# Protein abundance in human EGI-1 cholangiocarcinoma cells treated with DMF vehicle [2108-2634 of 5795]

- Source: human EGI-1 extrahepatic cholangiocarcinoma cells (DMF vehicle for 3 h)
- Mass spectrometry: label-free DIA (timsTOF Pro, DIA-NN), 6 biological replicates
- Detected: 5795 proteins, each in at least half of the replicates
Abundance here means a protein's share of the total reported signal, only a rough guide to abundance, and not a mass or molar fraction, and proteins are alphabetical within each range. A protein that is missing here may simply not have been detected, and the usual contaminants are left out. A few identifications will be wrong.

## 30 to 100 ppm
AAK1 (AP2-associated protein kinase 1); AATF (Protein AATF); ACAA2 (3-ketoacyl-CoA thiolase, mitochondrial); ACBD3 (Golgi resident protein GCP60); ACBD5 (Acyl-CoA-binding domain-containing protein 5); ACO1 (Cytoplasmic aconitate hydratase); ACOT13 (Acyl-coenzyme A thioesterase 13); ACOX1 (Peroxisomal acyl-coenzyme A oxidase 1); ADAM10 (Disintegrin and metalloproteinase domain-containing protein 10); ADAM17 (Disintegrin and metalloproteinase domain-containing protein 17); ADAM9 (Disintegrin and metalloproteinase domain-containing protein 9); ADD3 (Gamma-adducin); ADISSP (Adipose-secreted signaling protein); AFAP1 (Actin filament-associated protein 1); AFG2A (ATPase family gene 2 protein homolog A); AIDA (Axin interactor, dorsalization-associated protein); AKAP8 (A-kinase anchor protein 8); ALDH1B1 (Aldehyde dehydrogenase X, mitochondrial); ALDH3B1 (Aldehyde dehydrogenase family 3 member B1); ALG5 (Dolichyl-phosphate beta-glucosyltransferase); ANKHD1 (Ankyrin repeat and KH domain-containing protein 1); ANKRD17 (Ankyrin repeat domain-containing protein 17); ANLN (Anillin); AP3S1 (AP-3 complex subunit sigma-1); APP (Amyloid-beta precursor protein); AQR (RNA helicase aquarius); ARHGAP18 (Rho GTPase-activating protein 18); ARHGEF16 (Rho guanine nucleotide exchange factor 16); ARHGEF2 (Rho guanine nucleotide exchange factor 2); ARHGEF7 (Rho guanine nucleotide exchange factor 7).
ARL1 (ADP-ribosylation factor-like protein 1); ARMC10 (Armadillo repeat-containing protein 10); ATAD1 (Outer mitochondrial transmembrane helix translocase); ATG3 (Ubiquitin-like-conjugating enzyme ATG3); ATP5MK (ATP synthase F(0) complex subunit k, mitochondrial); ATP6V0A1 (V-type proton ATPase 116 kDa subunit a 1); ATP6V1E1 (V-type proton ATPase subunit E 1); ATP6V1H (V-type proton ATPase subunit H); AURKB (Aurora kinase B); B4GALT1 (Beta-1,4-galactosyltransferase 1); BABAM1 (BRISC and BRCA1-A complex member 1); BCAR1 (Breast cancer anti-estrogen resistance protein 1); BCL2L13 (Bcl-2-like protein 13); BICD2 (Protein bicaudal D homolog 2); BRI3BP (BRI3-binding protein); BTF3L4 (Transcription factor BTF3 homolog 4); BUD31 (Protein BUD31 homolog); C3 (Complement C3); CARS2 (Probable cysteine--tRNA ligase, mitochondrial); CASP4 (Caspase-4); CAV2 (Caveolin-2); CBX1 (Chromobox protein homolog 1); CC2D1A (Coiled-coil and C2 domain-containing protein 1A); CCDC43 (Coiled-coil domain-containing protein 43); CCNK (Cyclin-K); CD47 (Leukocyte surface antigen CD47); CDC123 (Translation initiation factor eIF2 assembly protein); CDC20 (Cell division cycle protein 20 homolog); CDK12 (Cyclin-dependent kinase 12); CDK4 (Cyclin-dependent kinase 4).
CDK5RAP3 (CDK5 regulatory subunit-associated protein 3); CENPE (Centromere-associated protein E); CENPF (Centromere protein F); CEP85 (Centrosomal protein of 85 kDa); CFAP74 (Cilia- and flagella-associated protein 74); CFL2 (Cofilin-2); CGAS (Cyclic GMP-AMP synthase); CGN (Cingulin); CHAMP1 (Chromosome alignment-maintaining phosphoprotein 1); CHID1 (Chitinase domain-containing protein 1); CHMP2A (Charged multivesicular body protein 2a); CHMP4A (Charged multivesicular body protein 4a); CHMP5 (Charged multivesicular body protein 5); CHMP7 (Charged multivesicular body protein 7); CKMT1A (Creatine kinase U-type, mitochondrial); CLPTM1L (Lipid scramblase CLPTM1L); CMAS (N-acylneuraminate cytidylyltransferase); CNP (2',3'-cyclic-nucleotide 3'-phosphodiesterase); COL6A1 (Collagen alpha-1(VI) chain); COMMD3 (COMM domain-containing protein 3); COPG2 (Coatomer subunit gamma-2); COPS4 (COP9 signalosome complex subunit 4); COPS7B (COP9 signalosome complex subunit 7b); COX7A2 (Cytochrome c oxidase subunit 7A2, mitochondrial); CPSF1 (Cleavage and polyadenylation specificity factor subunit 1); CPSF2 (Cleavage and polyadenylation specificity factor subunit 2); CPT1A (Carnitine O-palmitoyltransferase 1, liver isoform); CPVL (Probable serine carboxypeptidase CPVL); CRK (Adapter molecule crk); CRKL (Crk-like protein).
CTBP2 (C-terminal-binding protein 2); CTSC (Dipeptidyl peptidase 1); CTSZ (Cathepsin Z); CUL4A (Cullin-4A); CWF19L2 (CWF19-like protein 2); CXADR (Coxsackievirus and adenovirus receptor); CYP51A1 (Lanosterol 14-alpha demethylase); DCAF7 (DDB1- and CUL4-associated factor 7); DCPS (m7GpppX diphosphatase); DCTN4 (Dynactin subunit 4); DCUN1D1 (DCN1-like protein 1); DDI2 (Protein DDI1 homolog 2); DDX24 (ATP-dependent RNA helicase DDX24); DDX3Y (ATP-dependent RNA helicase DDX3Y); DDX56 (Probable ATP-dependent RNA helicase DDX56); DENR (Density-regulated protein); DGKA (Diacylglycerol kinase alpha); DHRS7 (Dehydrogenase/reductase SDR family member 7); DHX29 (ATP-dependent RNA helicase DHX29); DHX36 (ATP-dependent DNA/RNA helicase DHX36); DIMT1 (Dimethyladenosine transferase); DIP2B (Disco-interacting protein 2 homolog B); DLGAP5 (Disks large-associated protein 5); DMBT1 (Scavenger receptor cysteine-rich domain-containing protein DMBT1); DNAAF5 (Dynein axonemal assembly factor 5); DNAJB11 (DnaJ homolog subfamily B member 11); DNAJC11 (DnaJ homolog subfamily C member 11); DNAJC19 (Mitochondrial import inner membrane translocase subunit TIM14); DNMT1 (DNA (cytosine-5)-methyltransferase 1); DOCK7 (Dedicator of cytokinesis protein 7).
DPM3 (Dolichol-phosphate mannosyltransferase subunit 3); DPP9 (Dipeptidyl peptidase 9); DRAP1 (Dr1-associated corepressor); DTD1 (D-aminoacyl-tRNA deacylase 1); DUSP3 (Dual specificity protein phosphatase 3); DYNLRB1 (Dynein light chain roadblock-type 1); EIF2B2 (Translation initiation factor eIF2B subunit beta); EIF2B4 (Translation initiation factor eIF2B subunit delta); ELP1 (Elongator complex protein 1); ELP2 (Elongator complex protein 2); EMC7 (Endoplasmic reticulum membrane protein complex subunit 7); EPB41L1 (Band 4.1-like protein 1); EPN1 (Epsin-1); EPS15 (Epidermal growth factor receptor substrate 15); ERAP1 (Endoplasmic reticulum aminopeptidase 1); ERGIC3 (Endoplasmic reticulum-Golgi intermediate compartment protein 3); ESYT2 (Extended synaptotagmin-2); EXOSC1 (Exosome complex component CSL4); EXOSC10 (Exosome complex component 10); EXOSC7 (Exosome complex component RRP42); EXOSC8 (Exosome complex component RRP43); FAM50A (Protein FAM50A); FASTKD2 (FAST kinase domain-containing protein 2, mitochondrial); FHOD1 (FH1/FH2 domain-containing protein 1); FLNC (Filamin-C); FMNL1 (Formin-like protein 1); FN3KRP (Ketosamine-3-kinase); FNTA (Protein farnesyltransferase/geranylgeranyltransferase type-1 subunit alpha); FNTB (Protein farnesyltransferase subunit beta); FOSL2 (Fos-related antigen 2).
FRG1 (Protein FRG1); FTH1 (Ferritin heavy chain); FTO (Alpha-ketoglutarate-dependent dioxygenase FTO); FUCA1 (Tissue alpha-L-fucosidase); GAK (Cyclin-G-associated kinase); GALK1 (Galactokinase); GALNT1 (Polypeptide N-acetylgalactosaminyltransferase 1); GBE1 (1,4-alpha-glucan-branching enzyme); GCA (Grancalcin); GCDH (Glutaryl-CoA dehydrogenase, mitochondrial); GEMIN6 (Gem-associated protein 6); GET4 (Golgi to ER traffic protein 4 homolog); GGA1 (ADP-ribosylation factor-binding protein GGA1); GLMN (Glomulin); GLYR1 (Cytokine-like nuclear factor N-PAC); GNL2 (Nucleolar GTP-binding protein 2); GNPDA1 (Glucosamine-6-phosphate deaminase 1); GOLGA7 (Golgin subfamily A member 7); GOPC (Golgi-associated PDZ and coiled-coil motif-containing protein); GPAA1 (GPI-anchor transamidase component GPAA1); GPX8 (Probable glutathione peroxidase 8); GRK2 (Beta-adrenergic receptor kinase 1); GTF2F1 (General transcription factor IIF subunit 1); GTF2F2 (General transcription factor IIF subunit 2); GTF3C1 (General transcription factor 3C polypeptide 1); HACD3 (Very-long-chain (3R)-3-hydroxyacyl-CoA dehydratase 3); HDHD5 (Haloacid dehalogenase-like hydrolase domain-containing 5); HEBP1 (Heme-binding protein 1); HECTD1 (E3 ubiquitin-protein ligase HECTD1); HELLS (Lymphoid-specific helicase).
HEXB (Beta-hexosaminidase subunit beta); HNRNPH2 (Heterogeneous nuclear ribonucleoprotein H2); HNRNPLL (Heterogeneous nuclear ribonucleoprotein L-like); HRAS (GTPase HRas); HSD17B8 ((3R)-3-hydroxyacyl-CoA dehydrogenase); HSF1 (Heat shock factor protein 1); HSP90AA2P (Heat shock protein HSP 90-alpha A2); HSPA14 (Heat shock 70 kDa protein 14); HTATIP2 (Protein HTATIP2); IBA57 (Iron-sulfur cluster assembly factor IBA57, mitochondrial); IDH3B (Isocitrate dehydrogenase [NAD] subunit beta, mitochondrial); ILKAP (Integrin-linked kinase-associated serine/threonine phosphatase 2C); IMP3 (U3 small nucleolar ribonucleoprotein protein IMP3); INTS11 (Integrator complex subunit 11); IPO9 (Importin-9); IST1 (IST1 homolog); ITGA5 (Integrin alpha-5); IVNS1ABP (Influenza virus NS1A-binding protein); KCTD12 (BTB/POZ domain-containing protein KCTD12); KDM2A (Lysine-specific demethylase 2A); KGD4 (Alpha-ketoglutarate dehydrogenase component 4); KIAA1217 (Sickle tail protein homolog); KIF18B (Kinesin-like protein KIF18B); KIF2A (Kinesin-like protein KIF2A); KIFC1 (Kinesin-like protein KIFC1); KNSTRN (Small kinetochore-associated protein); KYAT3 (Kynurenine--oxoglutarate transaminase 3); LAMA3 (Laminin subunit alpha-3); LAMC1 (Laminin subunit gamma-1); LARP4B (La-related protein 4B).
LAS1L (Ribosomal biogenesis protein LAS1L); LBR (Delta(14)-sterol reductase LBR); LCN2 (Neutrophil gelatinase-associated lipocalin); LDLR (Low-density lipoprotein receptor); LEMD2 (LEM domain-containing protein 2); LGALS9 (Galectin-9); LIG1 (DNA ligase 1); LPIN2 (Phosphatidate phosphatase LPIN2); LRATD2 (Protein LRATD2); LRPAP1 (Alpha-2-macroglobulin receptor-associated protein); LRRC1 (Leucine-rich repeat-containing protein 1); LSM1 (U6 snRNA-associated Sm-like protein LSm1); LSM8 (U6 snRNA-associated Sm-like protein LSm8); LUZP1 (Leucine zipper protein 1); LZIC (Protein LZIC); MAD1L1 (Mitotic spindle assembly checkpoint protein MAD1); MAD2L1 (Mitotic spindle assembly checkpoint protein MAD2A); MAN2A1 (Alpha-mannosidase 2); MANF (Mesencephalic astrocyte-derived neurotrophic factor); MAP2K2 (Dual specificity mitogen-activated protein kinase kinase 2); MAPK3 (Mitogen-activated protein kinase 3); MARCHF5 (E3 ubiquitin-protein ligase MARCHF5); MBNL1 (Muscleblind-like protein 1); MBOAT7 (Membrane-bound acylglycerophosphatidylinositol O-acyltransferase MBOAT7); MCAT (Malonyl-CoA-acyl carrier protein transacylase, mitochondrial); ME2 (NAD-dependent malic enzyme, mitochondrial); MEMO1 (Protein MEMO1); MFAP1 (Microfibrillar-associated protein 1); MGAT1 (Alpha-1,3-mannosyl-glycoprotein 2-beta-N-acetylglucosaminyltransferase); MGLL (Monoglyceride lipase).
MIPEP (Mitochondrial intermediate peptidase); MLPH (Melanophilin); MOV10 (Helicase MOV-10); MPI (Mannose-6-phosphate isomerase); MPZL1 (Myelin protein zero-like protein 1); MRPL14 (Large ribosomal subunit protein uL14m); MRPL35 (Large ribosomal subunit protein bL35m); MRPL37 (Large ribosomal subunit protein mL37); MRPL38 (Large ribosomal subunit protein mL38); MRPL39 (Large ribosomal subunit protein mL39); MRPL41 (Large ribosomal subunit protein mL41); MRPL43 (Large ribosomal subunit protein mL43); MRPL46 (Large ribosomal subunit protein mL46); MRPL9 (Large ribosomal subunit protein bL9m); MRPS15 (Small ribosomal subunit protein uS15m); MRPS2 (Small ribosomal subunit protein uS2m); MRPS31 (Small ribosomal subunit protein mS31); MRPS35 (Small ribosomal subunit protein mS35); MRPS7 (Small ribosomal subunit protein uS7m); MT-ATP8 (ATP synthase F(0) complex subunit 8); MTA1 (Metastasis-associated protein MTA1); MTHFD1L (Monofunctional C1-tetrahydrofolate synthase, mitochondrial); MTOR (Serine/threonine-protein kinase mTOR); MTPN (Myotrophin); MTRR (Methionine synthase reductase); MTX2 (Metaxin-2); MYCBP (c-Myc-binding protein); MYH10 (Myosin-10); MYH14 (Myosin-14); MYO18A (Unconventional myosin-XVIIIa).
NAA35 (N-alpha-acetyltransferase 35, NatC auxiliary subunit); NADK2 (NAD kinase 2, mitochondrial); NBAS (NBAS subunit of NRZ tethering complex); NCAPD2 (Condensin complex subunit 1); NCBP3 (Nuclear cap-binding protein subunit 3); NCDN (Neurochondrin); NDC80 (Kinetochore protein NDC80 homolog); NDUFA10 (NADH dehydrogenase [ubiquinone] 1 alpha subcomplex subunit 10, mitochondrial); NDUFAF2 (NADH dehydrogenase [ubiquinone] 1 alpha subcomplex assembly factor 2); NDUFV1 (NADH dehydrogenase [ubiquinone] flavoprotein 1, mitochondrial); NECTIN2 (Nectin-2); NEK9 (Serine/threonine-protein kinase Nek9); NENF (Neudesin); NHSL3 (NHS-like protein 3); NIFK (MKI67 FHA domain-interacting nucleolar phosphoprotein); NOC4L (Nucleolar complex protein 4 homolog); NOL6 (Nucleolar protein 6); NOL7 (U3 small nucleolar RNA-associated protein NOL7); NOP10 (H/ACA ribonucleoprotein complex subunit 3); NOP14 (Nucleolar protein 14); NOP16 (Nucleolar protein 16); NOP53 (Ribosome biogenesis protein NOP53); NRAS (GTPase NRas); NRBP1 (Nuclear receptor-binding protein); NSUN5 (28S rRNA (cytosine-C(5))-methyltransferase); NT5C (5'(3')-deoxyribonucleotidase, cytosolic type); NTPCR (Cancer-related nucleoside-triphosphatase); NUBP1 (Cytosolic Fe-S cluster assembly factor NUBP1); NUCB1 (Nucleobindin-1); NUDT19 (Acyl-coenzyme A diphosphatase NUDT19).
NUDT3 (Diphosphoinositol polyphosphate phosphohydrolase 1); NUP205 (Nuclear pore complex protein Nup205); NUP35 (Nucleoporin NUP35); NUP88 (Nuclear pore complex protein Nup88); OGFOD1 (Prolyl 3-hydroxylase OGFOD1); OSBPL10 (Oxysterol-binding protein-related protein 10); OSBPL11 (Oxysterol-binding protein-related protein 11); P3H1 (Prolyl 3-hydroxylase 1); P4HA2 (Prolyl 4-hydroxylase subunit alpha-2); PALLD (Palladin); PANK4 (4'-phosphopantetheine phosphatase); PANX1 (Pannexin-1); PAPOLA (Poly(A) polymerase alpha); PAPSS1 (Bifunctional 3'-phosphoadenosine 5'-phosphosulfate synthase 1); PARG (Poly(ADP-ribose) glycohydrolase); PARVA (Alpha-parvin); PCNP (PEST proteolytic signal-containing nuclear protein); PCYT2 (Ethanolamine-phosphate cytidylyltransferase); PDHX (Pyruvate dehydrogenase protein X component, mitochondrial); PDLIM2 (PDZ and LIM domain protein 2); PDXP (Chronophin); PELO (Protein pelota homolog); PEX14 (Peroxisomal membrane protein PEX14); PFKM (ATP-dependent 6-phosphofructokinase, muscle type); PGAM5 (Serine/threonine-protein phosphatase PGAM5, mitochondrial); PGP (Glycerol-3-phosphate phosphatase); PHGDH (D-3-phosphoglycerate dehydrogenase); PHLDA2 (Pleckstrin homology-like domain family A member 2); PHLDB2 (Pleckstrin homology-like domain family B member 2); PIGK (GPI-anchor transamidase).
PIP5K1A (Phosphatidylinositol 4-phosphate 5-kinase type-1 alpha); PITHD1 (PITH domain-containing protein 1); PITPNA (Phosphatidylinositol transfer protein alpha isoform); PITRM1 (Presequence protease, mitochondrial); PLCB3 (1-phosphatidylinositol 4,5-bisphosphate phosphodiesterase beta-3); PLD3 (5'-3' exonuclease PLD3); PLOD2 (Procollagen-lysine,2-oxoglutarate 5-dioxygenase 2); PLPBP (Pyridoxal phosphate homeostasis protein); PLSCR1 (Phospholipid scramblase 1); POLD3 (DNA polymerase delta subunit 3); POLR2C (DNA-directed RNA polymerase II subunit RPB3); POP1 (Ribonucleases P/MRP protein subunit POP1); PPHLN1 (Periphilin-1); PPIE (Peptidyl-prolyl cis-trans isomerase E); PPIG (Peptidyl-prolyl cis-trans isomerase G); PPP2R1B (Serine/threonine-protein phosphatase 2A 65 kDa regulatory subunit A beta isoform); PPP2R5C (Serine/threonine-protein phosphatase 2A 56 kDa regulatory subunit gamma isoform); PPT1 (Palmitoyl-protein thioesterase 1); PREB (Guanine nucleotide-exchange factor SEC12); PRIM2 (DNA primase large subunit); PRKCI (Protein kinase C iota type); PROCR (Endothelial protein C receptor); PRPF3 (U4/U6 small nuclear ribonucleoprotein Prp3); PRPSAP2 (Phosphoribosyl pyrophosphate synthase-associated protein 2); PSMB7 (Proteasome subunit beta type-7); PTBP2 (Polypyrimidine tract-binding protein 2); PTER (N-acetyltaurine hydrolase); PUM1 (Pumilio homolog 1); PUS1 (Pseudouridylate synthase 1 homolog); PVR (Poliovirus receptor).
RAB11FIP1 (Rab11 family-interacting protein 1); RAB13 (Ras-related protein Rab-13); RAB25 (Ras-related protein Rab-25); RAB3GAP2 (Rab3 GTPase-activating protein non-catalytic subunit); RABGAP1 (Rab GTPase-activating protein 1); RABGGTB (Geranylgeranyl transferase type-2 subunit beta); RAC3 (Ras-related C3 botulinum toxin substrate 3); RAD50 (DNA repair protein RAD50); RAE1 (mRNA export factor RAE1); RANBP9 (Ran-binding protein 9); RAP1GDS1 (Rap1 GTPase-GDP dissociation stimulator 1); RAP2B (Ras-related protein Rap-2b); RASA1 (Ras GTPase-activating protein 1); RB1 (Retinoblastoma-associated protein); RBM10 (RNA-binding protein 10); RBM15 (RNA-binding protein 15); RBM17 (Splicing factor 45); RBM34 (RNA-binding protein 34); RBM42 (RNA-binding protein 42); RCOR1 (REST corepressor 1); RECQL (ATP-dependent DNA helicase Q1); RFC3 (Replication factor C subunit 3); RGS10 (Regulator of G-protein signaling 10); RHOG (Rho-related GTP-binding protein RhoG); RIPK1 (Receptor-interacting serine/threonine-protein kinase 1); RNASEH2C (Ribonuclease H2 subunit C); RNF181 (E3 ubiquitin-protein ligase RNF181); RNF20 (E3 ubiquitin-protein ligase BRE1A); RPA1 (Replication protein A 70 kDa DNA-binding subunit); RPAP3 (RNA polymerase II-associated protein 3).
RPL36A (Large ribosomal subunit protein eL42); RPL37 (Large ribosomal subunit protein eL37); RRP1B (Ribosomal RNA processing protein 1 homolog B); RSL24D1 (Probable ribosome biogenesis protein RLP24); RSRC2 (Arginine/serine-rich coiled-coil protein 2); RTCA (RNA 3'-terminal phosphate cyclase); RTKN (Rhotekin); SAAL1 (Protein SAAL1); SACM1L (Phosphatidylinositol-3-phosphatase SAC1); SAP18 (Histone deacetylase complex subunit SAP18); SAP30BP (SAP30-binding protein); SAR1B (Small COPII coat GTPase SAR1B); SART1 (U4/U6.U5 tri-snRNP-associated protein 1); SBDS (Ribosome maturation protein SBDS); SCCPDH (Saccharopine dehydrogenase-like oxidoreductase); SDF4 (45 kDa calcium-binding protein); SEC16A (Protein transport protein Sec16A); SEC24B (Protein transport protein Sec24B); SEC61A1 (Protein transport protein Sec61 subunit alpha isoform 1); SEL1L (Protein sel-1 homolog 1); SENP3 (Sentrin-specific protease 3); SEPTIN10 (Septin-10); SERPINB8 (Serpin B8); SETD3 (Actin-histidine N-methyltransferase); SH3BP1 (SH3 domain-binding protein 1); SHCBP1 (SHC SH2 domain-binding protein 1); SHMT1 (Serine hydroxymethyltransferase, cytosolic); SHTN1 (Shootin-1); SIGMAR1 (Sigma non-opioid intracellular receptor 1); SIX4 (Homeobox protein SIX4).
SLAIN2 (SLAIN motif-containing protein 2); SLC16A1 (Monocarboxylate transporter 1); SLC25A12 (Electrogenic aspartate/glutamate antiporter SLC25A12, mitochondrial); SLC35B2 (Adenosine 3'-phospho 5'-phosphosulfate transporter 1); SLC4A1AP (Kanadaptin); SLMAP (Sarcolemmal membrane-associated protein); SLTM (SAFB-like transcription modulator); SLX9 (Ribosome biogenesis protein SLX9 homolog); SMARCB1 (SWI/SNF-related matrix-associated actin-dependent regulator of chromatin subfamily B member 1); SMARCC2 (SWI/SNF complex subunit SMARCC2); SMARCD2 (SWI/SNF-related matrix-associated actin-dependent regulator of chromatin subfamily D member 2); SMARCE1 (SWI/SNF-related matrix-associated actin-dependent regulator of chromatin subfamily E member 1); SNRPC (U1 small nuclear ribonucleoprotein C); SNTB2 (Beta-2-syntrophin); SNX24 (Sorting nexin-24); SNX4 (Sorting nexin-4); SOAT1 (Sterol O-acyltransferase 1); SPAG5 (Sperm-associated antigen 5); SPC24 (Kinetochore protein Spc24); SPR (Sepiapterin reductase); SPTLC2 (Serine palmitoyltransferase 2); SRP9 (Signal recognition particle 9 kDa protein); SSR3 (Translocon-associated protein subunit gamma); ST14 (Suppressor of tumorigenicity 14 protein); STAM (Signal transducing adapter molecule 1); STARD10 (START domain-containing protein 10); STARD7 (StAR-related lipid transfer protein 7, mitochondrial); STK10 (Serine/threonine-protein kinase 10); STK39 (STE20/SPS1-related proline-alanine-rich protein kinase); STRN (Striatin).
STRN3 (Striatin-3); STRN4 (Striatin-4); STT3B (Dolichyl-diphosphooligosaccharide--protein glycosyltransferase subunit STT3B); SUN2 (SUN domain-containing protein 2); SUPT5H (Transcription elongation factor SPT5); SUZ12 (Polycomb protein SUZ12); SWAP70 (Switch-associated protein 70); SYAP1 (Synapse-associated protein 1); SYMPK (Symplekin); TACO1 (Translational activator of cytochrome c oxidase 1); TAP1 (Antigen peptide transporter 1); TATDN1 (Deoxyribonuclease TATDN1); TBC1D15 (TBC1 domain family member 15); TBC1D2 (TBC1 domain family member 2A); TBCC (Tubulin-specific chaperone C); TBCE (Tubulin-specific chaperone E); TBL2 (Transducin beta-like protein 2); TBRG4 (FAST kinase domain-containing protein 4); TCEA1 (Transcription elongation factor A protein 1); TCIRG1 (V-type proton ATPase 116 kDa subunit a 3); TFCP2 (Alpha-globin transcription factor CP2); TGFBI (Transforming growth factor-beta-induced protein ig-h3); THEM6 (Protein THEM6); THOC1 (THO complex subunit 1); TIMM44 (Mitochondrial import inner membrane translocase subunit TIM44); TIMM8B (Mitochondrial import inner membrane translocase subunit Tim8 B); TLE3 (Transducin-like enhancer protein 3); TLK2 (Serine/threonine-protein kinase tousled-like 2); TMBIM1 (Protein lifeguard 3); TMEM14C (Transmembrane protein 14C).
TMSB10 (Thymosin beta-10); TOLLIP (Toll-interacting protein); TOR1AIP2 (Torsin-1A-interacting protein 2); TP53 (Cellular tumor antigen p53); TPP1 (Tripeptidyl-peptidase 1); TRADD (Tumor necrosis factor receptor type 1-associated DEATH domain protein); TRIP12 (E3 ubiquitin-protein ligase TRIP12); TRNT1 (CCA tRNA nucleotidyltransferase 1, mitochondrial); TSNAX (Translin-associated protein X); TTC4 (Tetratricopeptide repeat protein 4); TTC9C (Tetratricopeptide repeat protein 9C); TTI1 (TELO2-interacting protein 1 homolog); UBE2E1 (Ubiquitin-conjugating enzyme E2 E1); UBLCP1 (Ubiquitin-like domain-containing CTD phosphatase 1); UBQLN4 (Ubiquilin-4); UBXN4 (UBX domain-containing protein 4); UBXN7 (UBX domain-containing protein 7); UFM1 (Ubiquitin-fold modifier 1); UHRF1 (E3 ubiquitin-protein ligase UHRF1); UHRF2 (E3 ubiquitin-protein ligase UHRF2); UNC119B (Protein unc-119 homolog B); UQCRFS1 (Cytochrome b-c1 complex subunit Rieske, mitochondrial); URI1 (Unconventional prefoldin RPB5 interactor 1); USP15 (Ubiquitin carboxyl-terminal hydrolase 15); USP24 (Ubiquitin carboxyl-terminal hydrolase 24); USP39 (Ubiquitin carboxyl-terminal hydrolase 39); USP47 (Ubiquitin carboxyl-terminal hydrolase 47); USP9X (Ubiquitin carboxyl-terminal hydrolase 9X); UTP15 (U3 small nucleolar RNA-associated protein 15 homolog); UTP6 (U3 small nucleolar RNA-associated protein 6 homolog).
VRK1 (Serine/threonine-protein kinase VRK1); WASF2 (Actin-binding protein WASF2); WASHC3 (WASH complex subunit 3); WDHD1 (WD repeat and HMG-box DNA-binding protein 1); WDR3 (WD repeat-containing protein 3); WDR46 (WD repeat-containing protein 46); WDR55 (WD repeat-containing protein 55); WDR70 (WD repeat-containing protein 70); WDR75 (WD repeat-containing protein 75); WDR82 (WD repeat-containing protein 82); XPO7 (Exportin-7); XRCC1 (DNA repair protein XRCC1); YIPF5 (Protein YIPF5); YME1L1 (ATP-dependent zinc metalloprotease YME1L1); YRDC (Threonylcarbamoyl-AMP synthase); YTHDF2 (YTH domain-containing family protein 2); ZNG1B (Zinc-regulated GTPase metalloprotein activator 1B).